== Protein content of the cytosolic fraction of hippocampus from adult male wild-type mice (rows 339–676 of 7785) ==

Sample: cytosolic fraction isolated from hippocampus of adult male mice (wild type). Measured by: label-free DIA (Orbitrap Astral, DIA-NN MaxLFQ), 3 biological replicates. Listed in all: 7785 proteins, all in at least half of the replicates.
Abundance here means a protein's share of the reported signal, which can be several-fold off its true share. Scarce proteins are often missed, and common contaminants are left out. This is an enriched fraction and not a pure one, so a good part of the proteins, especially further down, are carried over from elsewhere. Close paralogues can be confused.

Rank,Gene name,Protein,Amount (%),Annotated in
339,Psma7,Proteasome subunit alpha type-7,0.035,cytoplasm and nucleus
340,Bin1,Myc box-dependent-interacting protein 1,0.035,nucleus and cytoplasm
341,Dnaja1,DnaJ homolog subfamily A member 1,0.035,membrane and cytoplasm
342,Hdhd2,Haloacid dehalogenase-like hydrolase domain-containing protein 2,0.035,
343,Enoph1,Enolase-phosphatase E1,0.035,cytoplasm and nucleus
344,Atp5f1b,"ATP synthase F(1) complex catalytic subunit beta, mitochondrial",0.035,mitochondrion
345,Lxn,Latexin,0.035,cytoplasm
346,Cfl2,Cofilin-2,0.035,nucleus and cytoplasm
347,Mtpn,Myotrophin,0.035,cytoplasm and nucleus
348,Pgm2l1,"Glucose 1,6-bisphosphate synthase",0.034,cytoplasm and cytosol
349,Gsta4,Glutathione S-transferase A4,0.034,cytoplasm
350,Pcbp2,Poly(rC)-binding protein 2,0.034,nucleus and cytoplasm
351,Ptpa,Serine/threonine-protein phosphatase 2A activator,0.034,cytoplasm and nucleus
352,Dync1h1,Cytoplasmic dynein 1 heavy chain 1,0.034,cytoplasm and cytoskeleton
353,Calr,Calreticulin,0.034,endoplasmic reticulum and cytoplasm
354,Pcbp1,Poly(rC)-binding protein 1,0.034,nucleus and cytoplasm
355,Adh5,Alcohol dehydrogenase class-3,0.034,cytoplasm
356,Ppa1,Inorganic pyrophosphatase,0.034,cytoplasm
357,Wars1,"Tryptophan--tRNA ligase, cytoplasmic",0.034,cytoplasm
358,Anxa6,Annexin A6,0.034,cytoplasm and melanosome
359,Kpnb1,Importin subunit beta-1,0.034,cytoplasm and nucleus
360,Eif5a,Eukaryotic translation initiation factor 5A-1,0.034,cytoplasm and nucleus
361,Cct4,T-complex protein 1 subunit delta,0.034,cytoplasm and melanosome
362,Apoa1,Apolipoprotein A-I,0.034,secreted
363,Rpl6,Large ribosomal subunit protein eL6,0.034,cytoplasm and cytosol
364,Rps9,Small ribosomal subunit protein uS4,0.034,cytoplasm and nucleus
365,Fasn,Fatty acid synthase,0.034,cytoplasm and melanosome
366,Ncl,Nucleolin,0.034,nucleus and nucleolus
367,Rps4x,Small ribosomal subunit protein eS4,0.034,cytoplasm and nucleus
368,Qdpr,Dihydropteridine reductase,0.033,
369,Asrgl1,Isoaspartyl peptidase/L-asparaginase,0.033,cytoplasm
370,Coro1c,Coronin-1C,0.033,cell membrane and cell projection
371,Cyfip2,Cytoplasmic FMR1-interacting protein 2,0.033,cytoplasm and nucleus
372,Nt5c,"5'(3')-deoxyribonucleotidase, cytosolic type",0.033,cytoplasm
373,Cct8,T-complex protein 1 subunit theta,0.033,cytoplasm and cytoskeleton
374,Septin7,Septin-7,0.033,cytoplasm and chromosome
375,Scrn1,Secernin-1,0.033,cytoplasm
376,Tmod2,Tropomodulin-2,0.033,cytoplasm and cytoskeleton
377,Dnm2,Dynamin-2,0.033,cytoplasm and cytoskeleton
378,Aak1,AP2-associated protein kinase 1,0.033,cell membrane and membrane
379,Rps3,Small ribosomal subunit protein uS3,0.033,cytoplasm and nucleus
380,Ahcyl1,S-adenosylhomocysteine hydrolase-like protein 1,0.032,endoplasmic reticulum and cytoplasm
381,Rab7a,Ras-related protein Rab-7a,0.032,cytoplasmic vesicle and phagosome membrane
382,Rpl27a,Large ribosomal subunit protein uL15,0.032,cytoplasm
383,Psmb4,Proteasome subunit beta type-4,0.032,cytoplasm and nucleus
384,Bag6,Large proline-rich protein BAG6,0.032,cytoplasm and cytosol
385,Rps15,Small ribosomal subunit protein uS19,0.032,cytoplasm
386,Pafah1b1,Platelet-activating factor acetylhydrolase IB subunit beta,0.032,cytoplasm and cytoskeleton
387,Pgm1,Phosphoglucomutase-1,0.032,cytoplasm
388,Srr,Serine racemase,0.032,
389,Pcmt1,Protein-L-isoaspartate(D-aspartate) O-methyltransferase,0.032,cytoplasm and cytosol
390,Pdha1,"Pyruvate dehydrogenase E1 component subunit alpha, somatic form, mitochondrial",0.032,mitochondrion
391,Atp2b1,Plasma membrane calcium-transporting ATPase 1,0.032,cell membrane and basolateral cell membrane
392,Sugt1,Protein SGT1 homolog,0.032,cytoplasm and nucleus
393,Cycs,"Cytochrome c, somatic",0.031,mitochondrion
394,Fry,Protein furry homolog,0.031,cytoplasm and cytoskeleton
395,Hspa4l,Heat shock 70 kDa protein 4L,0.031,cytoplasm and nucleus
396,Dbi,Acyl-CoA-binding protein,0.031,endoplasmic reticulum and Golgi
397,Psd3,PH and SEC7 domain-containing protein 3,0.031,cell membrane and cell projection
398,Cct6a,T-complex protein 1 subunit zeta,0.031,cytoplasm
399,Bpnt1,"3'(2'),5'-bisphosphate nucleotidase 1",0.031,
400,Psmb1,Proteasome subunit beta type-1,0.03,cytoplasm and nucleus
401,Pabpc1,Polyadenylate-binding protein 1,0.03,cytoplasm and stress granule
402,Purb,Transcriptional regulator protein Pur-beta,0.03,nucleus
403,Psmb6,Proteasome subunit beta type-6,0.03,cytoplasm and nucleus
404,Sars1,"Serine--tRNA ligase, cytoplasmic",0.03,cytoplasm and nucleus
405,Gad2,Glutamate decarboxylase 2,0.03,cytoplasm and cytosol
406,Rps24,Small ribosomal subunit protein eS24,0.03,cytoplasm and nucleus
407,Rps8,Small ribosomal subunit protein eS8,0.03,cytoplasm and membrane
408,Prkce,Protein kinase C epsilon type,0.03,cytoplasm and cytoskeleton
409,Nap1l1,Nucleosome assembly protein 1-like 1,0.03,nucleus and cytoplasm
410,Rpap3,RNA polymerase II-associated protein 3,0.03,
411,Ppp1cc,Serine/threonine-protein phosphatase PP1-gamma catalytic subunit,0.03,cytoplasm and nucleus
412,Rab12,Ras-related protein Rab-12,0.029,recycling endosome membrane and lysosome
413,Glod4,Glyoxalase domain-containing protein 4,0.029,mitochondrion
414,Slk,STE20-like serine/threonine-protein kinase,0.029,cytoplasm
415,Blmh,Bleomycin hydrolase,0.029,cytoplasm and cytoplasmic granule
416,Lypla2,Acyl-protein thioesterase 2,0.029,cytoplasm
417,Rps15a,Small ribosomal subunit protein uS8,0.029,cytoplasm and nucleus
418,Spr,Sepiapterin reductase,0.029,cytoplasm
419,Ncan,Neurocan core protein,0.029,secreted
420,Ank2,Ankyrin-2,0.029,cytoplasm and cytoskeleton
421,Rps25,Small ribosomal subunit protein eS25,0.029,cytoplasm
422,Txnl1,Thioredoxin-like protein 1,0.029,cytoplasm and nucleus
423,Oxr1,Oxidation resistance protein 1,0.029,mitochondrion and nucleus
424,Zer1,Protein zer-1 homolog,0.029,
425,Abr,Active breakpoint cluster region-related protein,0.029,cell projection and dendritic spine
426,Naca,,0.029,
427,Vim,Vimentin,0.029,cytoplasm and cytoskeleton
428,Rpl12,Large ribosomal subunit protein uL11,0.029,cytoplasm
429,Idh1,Isocitrate dehydrogenase [NADP] cytoplasmic,0.028,cytoplasm and cytosol
430,Eif4a1,Eukaryotic initiation factor 4A-I,0.028,cytoplasm and perinuclear region
431,Grhpr,Glyoxylate reductase/hydroxypyruvate reductase,0.028,
432,Srsf2,Serine/arginine-rich splicing factor 2,0.028,nucleus and nucleoplasm
433,Ppp1r7,Protein phosphatase 1 regulatory subunit 7,0.028,nucleus
434,Nefm,Neurofilament medium polypeptide,0.028,cytoplasm and cytoskeleton
435,Rps18,Small ribosomal subunit protein uS13,0.028,cytoplasm
436,Rogdi,Protein rogdi homolog,0.028,nucleus and presynapse
437,Glud1,"Glutamate dehydrogenase 1, mitochondrial",0.028,mitochondrion and endoplasmic reticulum
438,Diras2,GTP-binding protein Di-Ras2,0.028,cell membrane
439,Prkar2b,cAMP-dependent protein kinase type II-beta regulatory subunit,0.028,cytoplasm and cell membrane
440,Rpl8,Large ribosomal subunit protein uL2,0.028,cytoplasm
441,Nap1l4,Nucleosome assembly protein 1-like 4,0.028,nucleus and cytoplasm
442,Psat1,Phosphoserine aminotransferase,0.028,
443,Atp2b2,Plasma membrane calcium-transporting ATPase 2,0.028,cell membrane and apical cell membrane
444,Ubxn6,UBX domain-containing protein 6,0.028,cytoplasm and cytosol
445,Cmpk1,UMP-CMP kinase,0.028,nucleus and cytoplasm
446,Prps1,Ribose-phosphate pyrophosphokinase 1,0.028,
447,Psmd2,26S proteasome non-ATPase regulatory subunit 2,0.028,
448,Rpl31,Large ribosomal subunit protein eL31,0.028,cytoplasm
449,Rps6,Small ribosomal subunit protein eS6,0.028,cytoplasm and nucleus
450,Ppp2r5d,,0.028,
451,Cct3,T-complex protein 1 subunit gamma,0.027,cytoplasm
452,Wasf1,Actin-binding protein WASF1,0.027,cytoplasm and cytoskeleton
453,Vdac1,Non-selective voltage-gated ion channel VDAC1,0.027,mitochondrion and cell membrane
454,Nars1,"Asparagine--tRNA ligase, cytoplasmic",0.027,cytoplasm
455,Hspa5,Endoplasmic reticulum chaperone BiP,0.027,endoplasmic reticulum and melanosome
456,Cct2,T-complex protein 1 subunit beta,0.027,cytoplasm
457,Ppp1cb,Serine/threonine-protein phosphatase PP1-beta catalytic subunit,0.027,cytoplasm and nucleus
458,Idh3b,,0.027,
459,Nefl,Neurofilament light polypeptide,0.027,cell projection and axon
460,Prkacb,cAMP-dependent protein kinase catalytic subunit beta,0.027,cytoplasm and cell membrane
461,Rpl21,Large ribosomal subunit protein eL21,0.027,cytoplasm and cytosol
462,Rack1,Small ribosomal subunit protein RACK1,0.027,cell membrane and cytoplasm
463,Dnajc5,DnaJ homolog subfamily C member 5,0.027,cytoplasm and cytosol
464,Rplp0,Large ribosomal subunit protein uL10,0.027,nucleus and cytoplasm
465,Sepsecs,O-phosphoseryl-tRNA(Sec) selenium transferase,0.027,cytoplasm
466,Rap1b,Ras-related protein Rap-1b,0.027,cell membrane and cytoplasm
467,Itpka,Inositol-trisphosphate 3-kinase A,0.027,cytoplasm and cytoskeleton
468,Dusp3,Dual specificity protein phosphatase 3,0.027,nucleus and cytoplasm
469,Necap1,Adaptin ear-binding coat-associated protein 1,0.026,cytoplasmic vesicle and clathrin-coated vesicle membrane
470,Atxn2l,Ataxin-2-like protein,0.026,membrane and cytoplasm
471,St13,Hsc70-interacting protein,0.026,cytoplasm
472,Pak1,Serine/threonine-protein kinase PAK 1,0.026,cytoplasm and cell junction
473,Rpl18,Large ribosomal subunit protein eL18,0.026,cytoplasm and cytosol
474,Rps2,Small ribosomal subunit protein uS5,0.026,cytoplasm and nucleus
475,Ctbp1,C-terminal-binding protein 1,0.026,cytoplasm and nucleus
476,Dars1,"Aspartate--tRNA ligase, cytoplasmic",0.026,cytoplasm
477,Skp1,S-phase kinase-associated protein 1,0.026,
478,Cct5,T-complex protein 1 subunit epsilon,0.026,cytoplasm and cytoskeleton
479,Mapk3,Mitogen-activated protein kinase 3,0.026,cytoplasm and nucleus
480,Rpl3,Large ribosomal subunit protein uL3,0.026,nucleus and nucleolus
481,Septin5,Septin-5,0.026,cytoplasm and cytoskeleton
482,Epn1,Epsin-1,0.026,cytoplasm and cell membrane
483,Rpl23a,Large ribosomal subunit protein uL23,0.026,cytoplasm and nucleus
484,Lgalsl,Galectin-related protein,0.026,
485,Acp1,Low molecular weight phosphotyrosine protein phosphatase,0.026,cytoplasm
486,Pdia3,Protein disulfide-isomerase A3,0.025,endoplasmic reticulum and melanosome
487,Map1lc3b,Microtubule-associated protein 1 light chain 3 beta,0.025,cytoplasmic vesicle and autophagosome membrane
488,Myh10,Myosin-10,0.025,cell projection and lamellipodium
489,Cttn,Src substrate cortactin,0.025,cytoplasm and cytoskeleton
490,Ugp2,UTP--glucose-1-phosphate uridylyltransferase,0.025,cytoplasm
491,Rps26,Small ribosomal subunit protein eS26,0.025,cytoplasm and cytosol
492,Ppm1a,Protein phosphatase 1A,0.025,nucleus and cytoplasm
493,Tpm3,Tropomyosin alpha-3 chain,0.025,cytoplasm and cytoskeleton
494,Atp2a2,Sarcoplasmic/endoplasmic reticulum calcium ATPase 2,0.025,endoplasmic reticulum and sarcoplasmic reticulum membrane
495,Rps14,Small ribosomal subunit protein uS11,0.025,cytoplasm and nucleus
496,Sumo2,Small ubiquitin-related modifier 2,0.025,nucleus and pml body
497,Lcmt1,,0.025,
498,Cct7,T-complex protein 1 subunit eta,0.025,cytoplasm
499,Dlat,"Dihydrolipoyllysine-residue acetyltransferase component of pyruvate dehydrogenase complex, mitochondrial",0.025,mitochondrion
500,Psmd7,26S proteasome non-ATPase regulatory subunit 7,0.025,
501,Dld,"Dihydrolipoyl dehydrogenase, mitochondrial",0.025,mitochondrion and nucleus
502,Elp3,Elongator complex protein 3,0.025,cytoplasm and nucleus
503,Epb41l1,Band 4.1-like protein 1,0.025,cytoplasm and cytoskeleton
504,Gatd3,"Glutamine amidotransferase-like class 1 domain-containing protein 3, mitochondrial",0.025,mitochondrion
505,Arl8a,ADP-ribosylation factor-like protein 8A,0.025,late endosome membrane and lysosome
506,Rpl35a,Large ribosomal subunit protein eL33,0.024,cytoplasm
507,Aspa,Aspartoacylase,0.024,cytoplasm and nucleus
508,Mars1,"Methionine--tRNA ligase, cytoplasmic",0.024,cytoplasm and cytosol
509,Phf24,PHD finger protein 24,0.024,
510,Nptn,Neuroplastin,0.024,cell membrane and postsynaptic density
511,Npm1,Nucleophosmin,0.024,nucleus and nucleolus
512,Pip5k1c,Phosphatidylinositol 4-phosphate 5-kinase type-1 gamma,0.024,cell membrane and endomembrane system
513,Tom1l2,TOM1-like protein 2,0.024,
514,Dmxl2,DmX-like protein 2,0.024,cytoplasmic vesicle and secretory vesicle
515,Actn1,Alpha-actinin-1,0.024,cytoplasm and cytoskeleton
516,Arpc5l,Actin-related protein 2/3 complex subunit 5-like protein,0.024,cytoplasm and cytoskeleton
517,Psmb3,Proteasome subunit beta type-3,0.024,cytoplasm and nucleus
518,Pdcd6ip,Programmed cell death 6-interacting protein,0.024,cytoplasm and cytosol
519,Dync1li1,Cytoplasmic dynein 1 light intermediate chain 1,0.024,cytoplasm and chromosome
520,Rpl11,Large ribosomal subunit protein uL5,0.024,nucleus and nucleolus
521,Marcks,Myristoylated alanine-rich C-kinase substrate,0.024,cell membrane and cytoplasm
522,Vps35,Vacuolar protein sorting-associated protein 35,0.024,cytoplasm and membrane
523,Itpa,Inosine triphosphate pyrophosphatase,0.024,cytoplasm
524,Hnrnpf,Heterogeneous nuclear ribonucleoprotein F,0.024,nucleus and nucleoplasm
525,Ahcy,Adenosylhomocysteinase,0.024,cytoplasm and melanosome
526,Ckmt1,"Creatine kinase U-type, mitochondrial",0.023,mitochondrion
527,Tfg,,0.023,
528,Crk,Adapter molecule crk,0.023,cytoplasm and cell membrane
529,Eif3b,Eukaryotic translation initiation factor 3 subunit B,0.023,cytoplasm and stress granule
530,Slc6a1,Sodium- and chloride-dependent GABA transporter 1,0.023,cell membrane and presynapse
531,Rab5a,Ras-related protein Rab-5A,0.023,cell membrane and early endosome membrane
532,Sh3glb2,Endophilin-B2,0.023,cytoplasm
533,Adk,Adenosine kinase,0.023,nucleus and cytoplasm
534,Ube2m,NEDD8-conjugating enzyme Ubc12,0.023,
535,Ak5,Adenylate kinase isoenzyme 5,0.023,cytoplasm
536,Cpq,Carboxypeptidase Q,0.023,endoplasmic reticulum and Golgi
537,Mal2,Protein MAL2,0.023,cell membrane and apical cell membrane
538,Rida,2-iminobutanoate/2-iminopropanoate deaminase,0.023,cytoplasm and nucleus
539,Rpl10a,Large ribosomal subunit protein uL1,0.023,cytoplasm
540,Septin3,Neuronal-specific septin-3,0.023,cytoplasm and cytoskeleton
541,Rpl23,Large ribosomal subunit protein uL14,0.023,cytoplasm
542,Ddt,D-dopachrome decarboxylase,0.023,cytoplasm
543,Psmd13,26S proteasome non-ATPase regulatory subunit 13,0.023,
544,Atp6ap1,V-type proton ATPase subunit S1,0.022,endoplasmic reticulum and cytoplasmic vesicle
545,Tsn,Translin,0.022,cytoplasm and nucleus
546,Septin6,Septin-6,0.022,cytoplasm and cytoskeleton
547,Gap43,Neuromodulin,0.022,cell membrane and cell projection
548,Efhd2,EF-hand domain-containing protein D2,0.022,membrane raft
549,Rps3a,Small ribosomal subunit protein eS1,0.022,cytoplasm and nucleus
550,Reep5,Receptor expression-enhancing protein 5,0.022,endoplasmic reticulum and sarcoplasmic reticulum membrane
551,Plcb1,"1-phosphatidylinositol 4,5-bisphosphate phosphodiesterase beta-1",0.022,nucleus and cytoplasm
552,Sncg,Gamma-synuclein,0.022,cytoplasm and perinuclear region
553,Pgp,Glycerol-3-phosphate phosphatase,0.022,
554,Ptges3,Prostaglandin E synthase 3,0.022,cytoplasm
555,Ube4a,Ubiquitin conjugation factor E4 A,0.022,cytoplasm
556,Septin11,Septin-11,0.022,cytoplasm and cytoskeleton
557,Ppp4r3a,Serine/threonine-protein phosphatase 4 regulatory subunit 3A,0.022,cytoplasm and cytoskeleton
558,S100b,Protein S100-B,0.022,cytoplasm and nucleus
559,Set,Protein SET,0.022,cytoplasm and cytosol
560,Nfasc,Neurofascin,0.022,cell membrane
561,Cndp2,Cytosolic non-specific dipeptidase,0.022,cytoplasm
562,Psma3,Proteasome subunit alpha type-3,0.022,cytoplasm and nucleus
563,Mettl26,Methyltransferase-like 26,0.022,
564,Dclk1,Serine/threonine-protein kinase DCLK1,0.022,
565,Psmd12,26S proteasome non-ATPase regulatory subunit 12,0.022,
566,Hapln1,Hyaluronan and proteoglycan link protein 1,0.022,secreted and extracellular space
567,Psmc6,26S proteasome regulatory subunit 10B,0.022,cytoplasm and nucleus
568,Tpm1,Tropomyosin alpha-1 chain,0.022,cytoplasm and cytoskeleton
569,Psmc2,26S proteasome regulatory subunit 7,0.022,cytoplasm
570,Aldh1l1,Cytosolic 10-formyltetrahydrofolate dehydrogenase,0.022,cytoplasm and cytosol
571,Cab39,Calcium-binding protein 39,0.022,cytoplasm
572,Arhgap1,Rho GTPase-activating protein 1,0.021,cytoplasm
573,Clta,Clathrin light chain A,0.021,cytoplasmic vesicle membrane and membrane
574,Naxe,NAD(P)H-hydrate epimerase,0.021,mitochondrion and secreted
575,Rpl28,Large ribosomal subunit protein eL28,0.021,cytoplasm
576,Slc12a6,Solute carrier family 12 member 6,0.021,cell membrane and basolateral cell membrane
577,Tagln,Transgelin,0.021,cytoplasm
578,Eef1b,Elongation factor 1-beta,0.021,
579,Cstb,Cystatin-B,0.021,cytoplasm
580,Pde1a,"Dual specificity calcium/calmodulin-dependent 3',5'-cyclic nucleotide phosphodiesterase 1A",0.021,cell projection and cilium
581,Rpl5,Large ribosomal subunit protein uL18,0.021,cytoplasm and nucleus
582,Ppp5c,Serine/threonine-protein phosphatase 5,0.021,nucleus and cytoplasm
583,Rpl22,Large ribosomal subunit protein eL22,0.021,cytoplasm
584,Cops3,COP9 signalosome complex subunit 3,0.021,cytoplasm and nucleus
585,Fh,"Fumarate hydratase, mitochondrial",0.021,mitochondrion and cytoplasm
586,Rps23,Small ribosomal subunit protein uS12,0.021,cytoplasm and cytosol
587,Ipo7,Importin-7,0.021,cytoplasm and nucleus
588,Mapre1,Microtubule-associated protein RP/EB family member 1,0.021,cytoplasm and cytoskeleton
589,Canx,Calnexin,0.021,endoplasmic reticulum and mitochondrion
590,Exoc5,Exocyst complex component 5,0.021,cytoplasm and midbody
591,Mat2a,S-adenosylmethionine synthase isoform type-2,0.021,
592,Cdc42,Cell division control protein 42 homolog,0.021,cell membrane and midbody
593,Psmc1,26S proteasome regulatory subunit 4,0.021,cytoplasm and nucleus
594,Inpp1,Inositol polyphosphate 1-phosphatase,0.021,
595,Bcat1,"Branched-chain-amino-acid aminotransferase, cytosolic",0.021,cytoplasm
596,Pin1,Peptidyl-prolyl cis-trans isomerase NIMA-interacting 1,0.02,nucleus and cytoplasm
597,Gars1,Glycine--tRNA ligase,0.02,cytoplasm and mitochondrion
598,Cplx2,Complexin-2,0.02,cytoplasm and cytosol
599,Pde2a,"cGMP-dependent 3',5'-cyclic phosphodiesterase",0.02,cytoplasm and mitochondrion
600,Mark2,Serine/threonine-protein kinase MARK2,0.02,cell membrane and lateral cell membrane
601,Rpl24,Large ribosomal subunit protein eL24,0.02,cytoplasm
602,Oxct1,"Succinyl-CoA:3-ketoacid coenzyme A transferase 1, mitochondrial",0.02,mitochondrion
603,Trappc3,Trafficking protein particle complex subunit 3,0.02,Golgi and endoplasmic reticulum
604,Thop1,Thimet oligopeptidase,0.02,cytoplasm
605,Rab11fip2,Rab11 family-interacting protein 2,0.02,cell membrane and recycling endosome membrane
606,Twf1,Twinfilin-1,0.02,cytoplasm and cytoskeleton
607,Hnrnpd,Heterogeneous nuclear ribonucleoprotein D0,0.02,nucleus and cytoplasm
608,Nrgn,Neurogranin,0.02,cytoplasm and synapse
609,Lancl2,LanC-like protein 2,0.02,nucleus and cytoplasm
610,Dnaja2,DnaJ homolog subfamily A member 2,0.02,membrane
611,Prdx3,"Thioredoxin-dependent peroxide reductase, mitochondrial",0.02,mitochondrion and cytoplasm
612,Tbrg4,FAST kinase domain-containing protein 4,0.02,mitochondrion
613,Septin8,Septin-8,0.02,cytoplasm and cytoskeleton
614,Cul1,Cullin-1,0.02,
615,Mtcl3,Microtubule cross-linking factor 3,0.02,membrane
616,Slc12a5,Solute carrier family 12 member 5,0.02,cell membrane and cell projection
617,Ranbp1,Ran-specific GTPase-activating protein,0.02,
618,Rars1,"Arginine--tRNA ligase, cytoplasmic",0.02,cytoplasm and cytosol
619,Psmc4,26S proteasome regulatory subunit 6B,0.02,cytoplasm and nucleus
620,Fus,RNA-binding protein FUS,0.02,nucleus
621,Rbbp9,Serine hydrolase RBBP9,0.02,
622,Snap47,Synaptosomal-associated protein 47,0.02,endomembrane system and cytoplasm
623,Ppme1,Protein phosphatase methylesterase 1,0.02,
624,Rpl27,Large ribosomal subunit protein eL27,0.019,cytoplasm and cytosol
625,Rplp1,Large ribosomal subunit protein P1,0.019,
626,Pdhb,"Pyruvate dehydrogenase E1 component subunit beta, mitochondrial",0.019,mitochondrion
627,Epb41l3,Band 4.1-like protein 3,0.019,cytoplasm and cytoskeleton
628,Coro1b,Coronin-1B,0.019,cytoplasm and cytoskeleton
629,Rpl7,Large ribosomal subunit protein uL30,0.019,cytoplasm
630,Cdk5,Cyclin-dependent kinase 5,0.019,nucleus and cytoplasm
631,Rps19,Small ribosomal subunit protein eS19,0.019,cytoplasm and nucleus
632,Lonp1,"Lon protease homolog, mitochondrial",0.019,mitochondrion
633,Rpl38,Large ribosomal subunit protein eL38,0.019,cytoplasm
634,Cryab,Alpha-crystallin B chain,0.019,cytoplasm and cytosol
635,Hspa2,Heat shock-related 70 kDa protein 2,0.019,cytoplasm and cytoskeleton
636,Epdr1,Mammalian ependymin-related protein 1,0.019,lysosome and secreted
637,Acat2,"Acetyl-CoA acetyltransferase, cytosolic",0.019,cytoplasm and cytosol
638,Cdc37,Hsp90 co-chaperone Cdc37,0.019,cytoplasm
639,Srsf7,Serine/arginine-rich splicing factor 7,0.019,nucleus and cytoplasm
640,Fbxl16,F-box/LRR-repeat protein 16,0.019,
641,Camk4,Calcium/calmodulin-dependent protein kinase type IV,0.019,cytoplasm and nucleus
642,Arl3,ADP-ribosylation factor-like protein 3,0.019,Golgi and cytoplasm
643,Coro2b,Coronin-2B,0.019,cytoplasm and cytoskeleton
644,Ppp2r5e,Serine/threonine-protein phosphatase 2A 56 kDa regulatory subunit epsilon isoform,0.019,cytoplasm
645,Csrp1,Cysteine and glycine-rich protein 1,0.019,nucleus
646,Napa,Alpha-soluble NSF attachment protein,0.019,cell membrane
647,Gfus,GDP-L-fucose synthase,0.019,
648,Sucla2,"Succinate--CoA ligase [ADP-forming] subunit beta, mitochondrial",0.019,mitochondrion
649,Rad23b,UV excision repair protein RAD23 homolog B,0.019,nucleus and cytoplasm
650,Idi1,Isopentenyl-diphosphate Delta-isomerase 1,0.019,peroxisome
651,Nrcam,Neuronal cell adhesion molecule,0.019,cell membrane and cell projection
652,Aars1,"Alanine--tRNA ligase, cytoplasmic",0.019,cytoplasm and nucleus
653,Gphn,Gephyrin,0.019,postsynaptic cell membrane and cell membrane
654,Tcp1,T-complex protein 1 subunit alpha,0.019,cytoplasm and cytosol
655,Ddx39b,Spliceosome RNA helicase Ddx39b,0.019,nucleus and cytoplasm
656,Abi1,Abl interactor 1,0.019,cytoplasm and nucleus
657,Omg,Oligodendrocyte-myelin glycoprotein,0.019,cell membrane
658,Ncald,Neurocalcin-delta,0.018,
659,Rin1,Ras and Rab interactor 1,0.018,cytoplasm and membrane
660,Rpl29,Large ribosomal subunit protein eL29,0.018,cytoplasm
661,Csnk2a1,Casein kinase II subunit alpha,0.018,nucleus
662,Tiam1,Rho guanine nucleotide exchange factor TIAM1,0.018,cell junction and cell membrane
663,Psmc5,26S proteasome regulatory subunit 8,0.018,cytoplasm and nucleus
664,Rnf14,E3 ubiquitin-protein ligase RNF14,0.018,cytoplasm and nucleus
665,Map4,Microtubule-associated protein 4,0.018,cytoplasm and cytoskeleton
666,Rpl35,Large ribosomal subunit protein uL29,0.018,cytoplasm
667,Lta4h,Leukotriene A-4 hydrolase,0.018,cytoplasm
668,Wasl,Actin nucleation-promoting factor WASL,0.018,cytoplasm and cytoskeleton
669,Serpina1e,Alpha-1-antitrypsin 1-5,0.018,secreted
670,Tpp2,Tripeptidyl-peptidase 2,0.018,cytoplasm and nucleus
671,Copb2,Coatomer subunit beta',0.018,cytoplasm and cytosol
672,Sirpa,Tyrosine-protein phosphatase non-receptor type substrate 1,0.018,membrane
673,Grb2,Growth factor receptor-bound protein 2,0.018,nucleus and cytoplasm
674,Rala,Ras-related protein Ral-A,0.018,cell membrane and cleavage furrow
675,Rnf214,RING finger protein 214,0.018,
676,Srsf4,Serine/arginine-rich splicing factor 4,0.018,nucleus